## Mrm2 FtsJ RNA methyltransferase homolog 2 (E. coli) in Rattus norvegicus

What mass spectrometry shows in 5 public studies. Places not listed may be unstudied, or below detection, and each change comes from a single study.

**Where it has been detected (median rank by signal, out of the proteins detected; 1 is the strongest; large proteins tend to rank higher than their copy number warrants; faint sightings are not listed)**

- heart: rank 1100 of 4400 (2 studies)
- right ventricle: rank 2700 of 5300 (1 study)
- left ventricle: rank 3300 of 5400 (1 study)
- right atrium: rank 3400 of 5700 (1 study)
- hippocampus: rank 3800 of 6800 (2 studies, 2600 to 5100)
- left atrium: rank 3700 of 5600 (1 study)